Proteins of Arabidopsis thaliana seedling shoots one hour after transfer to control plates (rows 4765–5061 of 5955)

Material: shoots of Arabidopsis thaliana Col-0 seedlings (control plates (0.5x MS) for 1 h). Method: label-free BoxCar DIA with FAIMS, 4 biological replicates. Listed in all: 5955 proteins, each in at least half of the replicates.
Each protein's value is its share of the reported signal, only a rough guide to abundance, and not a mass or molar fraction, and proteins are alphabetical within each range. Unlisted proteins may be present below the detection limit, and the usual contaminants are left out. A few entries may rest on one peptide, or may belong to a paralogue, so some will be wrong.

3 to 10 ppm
AAO2, Indole-3-acetaldehyde oxidase
ABC1, Protein ABC transporter 1, mitochondrial
ABCB1, ABC transporter B family member 1
ABCG27, ABC transporter G family member 27
ACLA-1, ATP-citrate synthase alpha chain protein 1
ADS3, Palmitoyl-monogalactosyldiacylglycerol delta-7 desaturase, chloroplastic
AHL5, AT-hook motif nuclear-localized protein 5
AL3, PHD finger protein ALFIN-LIKE 3
ANN3, Annexin D3
APL3, Glucose-1-phosphate adenylyltransferase large subunit 3, chloroplastic
APY2, Apyrase 2
ARID6, AT-rich interactive domain-containing protein 6
ASB1, Anthranilate synthase beta subunit 1, chloroplastic
At1g02370, Pentatricopeptide repeat-containing protein At1g02370, mitochondrial
AT1G03280, Transcription factor TFIIE%2C alpha subunit
At1g03350, BSD domain-containing protein
AT1G05320, myosin heavy chain%2C embryonic smooth protein
At1g06070, Basic-leucine zipper (bZIP) transcription factor family protein
At1g08530, chitinase-like protein
At1g10490, RNA cytidine acetyltransferase 1
At1g15270, Translation machinery associated TMA7
At1g15480, Pentatricopeptide repeat-containing protein At1g15480, mitochondrial
At1g16445, tRNA (mnm(5)s(2)U34)-methyltransferase, chloroplastic
At1g16870, mitochondrial 28S ribosomal protein S29-like protein
At1g19600, pfkB-like carbohydrate kinase family protein
At1g21830, (thale cress) hypothetical protein
At1g26761, Arabinanase/levansucrase/invertase
AT1G28530.1, deneddylase
AT1G29250.1, Alba DNA/RNA-binding protein
At1g31850, Probable methyltransferase PMT20
At1g34750, Probable protein phosphatase 2C 10
AT1G48460, tRNA-processing ribonuclease BN
At1g48570, zinc finger (Ran-binding) family protein
AT1G51850.1, Leucine-rich repeat protein kinase family protein
AT1G55530.1, RING/U-box superfamily protein
At1g56140, Probable LRR receptor-like serine/threonine-protein kinase At1g56140
AT1G59218, Disease resistance protein (CC-NBS-LRR class) family
AT1G61990.1, Mitochondrial transcription termination factor family protein
At1g62630, Probable disease resistance protein At1g62630
At1g64355, 1-acyl-sn-glycerol-3-phosphate acyltransferase
AT1G67630.1, DNA polymerase alpha 2
AT1G70550, NEP-interacting protein%2C putative (DUF239)
At1g72230, Cupredoxin superfamily protein
At1g75460, ATP-dependent protease La (LON) domain protein
At1g77710, Ubiquitin-fold modifier 1
AT1G77930, Chaperone DnaJ-domain superfamily protein
At1g80270, Pentatricopeptide repeat-containing protein At1g80270, mitochondrial
AT1G80770.1, P-loop containing nucleoside triphosphate hydrolases superfamily protein
At2g03430, Ankyrin repeat family protein
AT2G19680, Mitochondrial ATP synthase subunit G protein
At2g20330, Transducin/WD40 repeat-like superfamily protein
At2g23390, acyl-CoA
AT2G25730, zinc finger FYVE domain protein
At2g27980, Acyl-CoA N-acyltransferase with RING/FYVE/PHD-type zinc finger domain-containing protein
At2g28360, SIT4 phosphatase-associated family protein
AT2G29540.1, RNApolymerase 14 kDa subunit
AT2G32150, Haloacid dehalogenase-like hydrolase (HAD) superfamily protein
At2g32380, Transmembrane protein 97%2C Putative
At2g35800, mitochondrial substrate carrier family protein
At2g39420, alpha/beta-Hydrolases superfamily protein
At2g40430, Ribosome biogenesis protein NOP53
AT2G42320, nucleolar protein gar2-like protein
At2g43235, phosphoribosylformylglycinamidine synthase
At2g43610, Endochitinase At2g43610
At2g43620, Endochitinase At2g43620
At2g44770, ELMO/CED-12 family protein
AT2G46560, transducin family protein / WD-40 repeat family protein
At2g47850, Zinc finger CCCH domain-containing protein 32
At3g01800, Ribosome recycling factor
At3g02710, ARM repeat superfamily protein
AT3G05000.1, Transport protein particle (TRAPP) component
At3g05520, F-actin-capping protein subunit alpha
At3g06950, Pseudouridine synthase family protein
AT3G07090, PPPDE putative thiol peptidase family protein
AT3G09540, Pectin lyase-like superfamily protein
AT3G11530, Vacuolar protein sorting 55 (VPS55) family protein
At3g12010, C18orf8
At3g12050, Aha1 domain-containing protein
AT3G15180, ARM repeat superfamily protein
AT3G19000, 2-oxoglutarate (2OG) and Fe(II)-dependent oxygenase superfamily protein
At3g20670, Probable histone H2A.2
At3g21540, transducin family protein / WD-40 repeat family protein
AT3G23570.1, alpha/beta-Hydrolases superfamily protein
At3g26410, tRNA modification 11 protein
At3g26580, Tetratricopeptide repeat (TPR)-like superfamily protein
At3g44380, Late embryogenesis abundant (LEA) hydroxyproline-rich glycoprotein family
AT3G50370, Uncharacterized protein
At3g51980, ARM repeat superfamily protein
AT3G52050, 5'-3' exonuclease family protein
At3g58530, F-box protein At3g58530
AT3G58640, Mitogen activated protein kinase kinase kinase-like protein
At3g59480, Probable fructokinase-4
At3g61200, Thioesterase superfamily protein
AT3G62000, S-adenosyl-L-methionine-dependent methyltransferases superfamily protein
At4g01700, Chitinase family protein
At4g02480, AAA-type ATPase family protein
AT4G05440.1, temperature sensing protein-like protein
At4g09760, Probable choline kinase 3
At4g15770, RNA binding protein
AT4G17140.1, pleckstrin homology (PH) domain-containing protein
AT4G18230, UDP-N-acetylglucosamine transferase subunit ALG14-like protein
At4g18465, Probable pre-mRNA-splicing factor ATP-dependent RNA helicase DEAH9
At4g23620, Ribosomal protein L25/Gln-tRNA synthetase%2C anti-codon-binding domain-containing protein
AT4G24200, Transcription elongation factor (TFIIS) family protein
At4g28400, Probable protein phosphatase 2C 58
At4g29270, HAD superfamily%2C subfamily IIIB acid phosphatase
AT4G31170, Protein kinase superfamily protein
AT4G31340, myosin heavy chain-like protein
AT4G31570, nucleoporin
At4g33400, Vacuolar import/degradation%2C Vid27-related protein
At4g37300, maternal effect embryo arrest 59
At4g37330, cytochrome P450%2C family 81%2C subfamily D%2C polypeptide 4
AT5G01300, PEBP (phosphatidylethanolamine-binding protein) family protein
At5g03460, transmembrane protein
AT5G03660, transcriptional activator (DUF662)
At5g08180, H/ACA ribonucleoprotein complex subunit 2-like protein
AT5G08450.1, zinc finger CCCH domain protein
At5g10050, NAD(P)-binding Rossmann-fold superfamily protein
AT5G10320, ATP synthase subunit B
AT5G10710, centromere protein O
AT5G11910, alpha/beta-Hydrolases superfamily protein
At5g14430, Probable methyltransferase PMT9
AT5G15640, Mitochondrial substrate carrier family protein
AT5G16520.1, transmembrane protein
At5g16890, Exostosin family protein
At5g18460, carboxyl-terminal peptidase (DUF239)
At5g18970, AWPM-19-like family protein
At5g24010, Probable receptor-like protein kinase At5g24010
AT5G37290, ARM repeat superfamily protein
At5g37710, alpha/beta-Hydrolases superfamily protein
At5g41770, crooked neck protein%2C putative / cell cycle protein
AT5G50630, Major facilitator superfamily protein
AT5G51150.1, Mitochondrial import inner membrane translocase subunit Tim17/Tim22/Tim23 family protein
AT5G58660.2, 2-oxoglutarate (2OG) and Fe(II)-dependent oxygenase superfamily protein
AT5G61820, stress up-regulated Nod 19 protein
At5g64850, sorbin/SH3 domain protein
At5g65240, Probable LRR receptor-like serine/threonine-protein kinase At5g65240
ATC401, Pentatricopeptide repeat-containing protein At5g21222
ATG101, Autophagy-related protein 101
ATG5, Autophagy protein 5
ATJ13, Chaperone protein dnaJ 13
AXL1, NEDD8-activating enzyme E1 regulatory subunit AXL
BET11, Bet1-like SNARE 1-1
BOLA4, Protein BOLA4, chloroplastic/mitochondrial
BSD2, Protein BUNDLE SHEATH DEFECTIVE 2, chloroplastic
CAR7, Protein C2-DOMAIN ABA-RELATED 7
CASP1, Casparian strip membrane protein 1
CASP3, Casparian strip membrane protein 3
CBSDUFCH1, Putative DUF21 domain-containing protein At3g13070, chloroplastic
CCB4, Protein COFACTOR ASSEMBLY OF COMPLEX C SUBUNIT B CCB4, chloroplastic
CCR4-1, Carbon catabolite repressor protein 4 homolog 1
CDC25, Dual specificity phosphatase Cdc25
CDC5, Cell division cycle 5-like protein
CIP111, Calmodulin-interacting protein 111
CML24, Calcium-binding protein CML24
COR15B, Protein COLD-REGULATED 15B, chloroplastic
CP12-2, Calvin cycle protein CP12-2, chloroplastic
CP2, 2-oxoglutarate and iron-dependent oxygenase domain-containing protein CP2
CPK12, Calcium-dependent protein kinase 12
CRYD, Cryptochrome DASH, chloroplastic/mitochondrial
CSLA10, Probable glucomannan 4-beta-mannosyltransferase 10
CSLB4, Cellulose synthase-like protein B4
CSTF64, Cleavage stimulating factor 64
CYP21-2, Peptidyl-prolyl cis-trans isomerase CYP21-2
CYP71B26, Cytochrome P450 71B26
CYP72A15, Cytochrome P450 72A15
CYP81D11, Cytochrome P450 81D11
DER1, Derlin-1
DHS, Deoxyhypusine synthase
DRT101, Phosphoacetylglucosamine mutase
DWF5, 7-dehydrocholesterol reductase
EML1, Protein EMSY-LIKE 1
EPSIN1, Clathrin interactor EPSIN 1
ETFQO, Electron transfer flavoprotein-ubiquinone oxidoreductase, mitochondrial
FBN5, Fibrillin-5, chloroplastic
FDC1, Ferredoxin C 1, chloroplastic
FHY3, Protein FAR-RED ELONGATED HYPOCOTYL 3
FMOGS-OX3, Flavin-containing monooxygenase FMO GS-OX3
FTRC, Ferredoxin-thioredoxin reductase catalytic chain, chloroplastic
FXG1, Alpha-L-fucosidase 3
G6PD6, Glucose-6-phosphate 1-dehydrogenase 6, cytoplasmic
GASA14, Gibberellin-regulated protein 14
GASA9, Gibberellin-regulated protein 9
GCP3, Gamma-tubulin complex component 3
GEK1, D-aminoacyl-tRNA deacylase
GH3.1/GH3.3/GH3.5/…, Probable indole-3-acetic acid-amido synthetase GH3.1
GMII, Alpha-mannosidase 2
GNAT5, GCN5-related N-acetyltransferase 5, chloroplastic
GPT2/GPT1, Glucose-6-phosphate/phosphate translocator 2, chloroplastic
GXM2, Glucuronoxylan 4-O-methyltransferase 2
HDA5, Histone deacetylase 5
HIPP05, Heavy metal-associated isoprenylated plant protein 5
HIPP25, Heavy metal-associated isoprenylated plant protein 25
HSP70-18, Heat shock 70 kDa protein 18
HSP70-2, Heat shock 70 kDa protein 2
HXK3, Hexokinase-3
ICL, Isocitrate lyase
ICR3, Interactor of constitutive active ROPs 3
IDN2, Protein INVOLVED IN DE NOVO 2
IMPA6, Importin subunit alpha-6
IPCS2, Phosphatidylinositol:ceramide inositolphosphotransferase 2
ISA1, Isoamylase 1, chloroplastic
ISA2, Isoamylase 2, chloroplastic
LARP1A, La-related protein 1A
LEA29, Late embryogenesis abundant protein 29
LESV, Protein LIKE EARLY STARVATION, chloroplastic
LPAT2, 1-acyl-sn-glycerol-3-phosphate acyltransferase 2
LTI65, Low-temperature-induced 65 kDa protein
LUG, Transcriptional corepressor LEUNIG
MAN6, Mannan endo-1,4-beta-mannosidase 6
MBD11, Methyl-CpG-binding domain-containing protein 11
MCA1, Protein MID1-COMPLEMENTING ACTIVITY 1
MEBL, Membrane protein of ER body-like protein
MED13, Mediator of RNA polymerase II transcription subunit 13
MPK12, Mitogen-activated protein kinase 12
MPK15, Mitogen-activated protein kinase 15
MPK6, Mitogen-activated protein kinase 6
MRS2-1, Magnesium transporter MRS2-1
ndhT, NAD(P)H-quinone oxidoreductase subunit T, chloroplastic
NF-YB11, DNA polymerase II subunit B4
NFD5, Small ribosomal subunit protein mS77 (rPPR2)
NIC1, Nicotinamidase 1
NIFU3, NifU-like protein 3, chloroplastic
NPF2.10, Protein NRT1/ PTR FAMILY 2.10
NUP133, Nuclear pore complex protein NUP133
NUP54, Nuclear pore complex protein NUP54
NUP98A, Nuclear pore complex protein NUP98A
OBGL, GTP-binding protein OBGC, chloroplastic
OFUT14, O-fucosyltransferase 14
OM64, Outer envelope protein 64, mitochondrial
OR, Protein ORANGE, chloroplastic
ORP3B, Oxysterol-binding protein-related protein 3B
PAE8, Pectin acetylesterase 8
PAGR, Protein PECTIC ARABINOGALACTAN SYNTHESIS-RELATED
PAP17, Purple acid phosphatase 17
PAP85, Vicilin-like seed storage protein At3g22640
PDP3, PWWP domain-containing protein 3
PELPK1, Protein PELPK1
PER42, Peroxidase 42
PER51, Peroxidase 51
PEX19-1, Peroxisome biogenesis protein 19-1
PEX19-2, Peroxisome biogenesis protein 19-2
PHOX1, Protein PHOX1
PHT1-1, Inorganic phosphate transporter 1-1
PILS3, Protein PIN-LIKES 3
PIN3, Auxin efflux carrier component 3
PLP2, Patatin-like protein 2
POLIA, DNA polymerase I A, chloroplastic/mitochondrial
PRORP1, Proteinaceous RNase P 1, chloroplastic/mitochondrial
PUB50, Putative U-box domain-containing protein 50
PUMPKIN, Uridylate kinase PUMPKIN, chloroplastic
PUX1, Plant UBX domain-containing protein 1
PUX2, Plant UBX domain-containing protein 2
PVA22, Vesicle-associated protein 2-2
RABB1B, Ras-related protein RABB1b
RANBP1C, Ran-binding protein 1 homolog c
RD19C, Probable cysteine protease RD19C
RFC4, Replication factor C subunit 4
RFS2, Probable galactinol--sucrose galactosyltransferase 2
RGLG4, E3 ubiquitin-protein ligase RGLG4
RPA1A, Replication protein A 70 kDa DNA-binding subunit A
RPL3B, Large ribosomal subunit protein uL3m
RSZ21, Serine/arginine-rich splicing factor RSZ21
S40-7, Protein S40-7
SAC8, Phosphoinositide phosphatase SAC8
SAP6, Zinc finger A20 and AN1 domain-containing stress-associated protein 6
SBT4.14, Subtilisin-like protease SBT4.14
SFP1, Sugar transporter ERD6-like 17
SGPP, Haloacid dehalogenase-like hydrolase domain-containing protein Sgpp
SMU1, Suppressor of mec-8 and unc-52 protein homolog 1
SNC1, Protein SUPPRESSOR OF npr1-1, CONSTITUTIVE 1
SRT2, NAD-dependent protein deacylase SRT2
STR4A, Rhodanese-like domain-containing protein 4A, chloroplastic
SUN1, SUN domain-containing protein 1
SUN2, SUN domain-containing protein 2
SWO1, Protein SWOLLEN 1
SYNC2, Asparagine--tRNA ligase, cytoplasmic 2
TERC, Thylakoid membrane protein TERC, chloroplastic
TIC56, Protein TIC 56, chloroplastic
TIM17-2, Mitochondrial import inner membrane translocase subunit TIM17-2
TIP3-2/TIP3-1, Probable aquaporin TIP3-2
TOP1B, DNA topoisomerase 1 beta
UBN1, Ubinuclein-1
UCH3, Ubiquitin carboxyl-terminal hydrolase 3
UGT72B2, UDP-glycosyltransferase 72B2
UGT73B3, UDP-glycosyltransferase 73B3
UGT74E2, UDP-glycosyltransferase 74E2
UGT76E11, UDP-glycosyltransferase 76E11
UGT89B1, Flavonol 3-O-glucosyltransferase UGT89B1
UPL3, E3 ubiquitin-protein ligase UPL3
URH2, Probable uridine nucleosidase 2
VAMP714, Vesicle-associated membrane protein 714
VPS29, Vacuolar protein sorting-associated protein 29
VPS36, Vacuolar protein sorting-associated protein 36
WEB1, Protein WEAK CHLOROPLAST MOVEMENT UNDER BLUE LIGHT 1
XCT, Protein XAP5 CIRCADIAN TIMEKEEPER
YLMG1-1, YlmG homolog protein 1-1, chloroplastic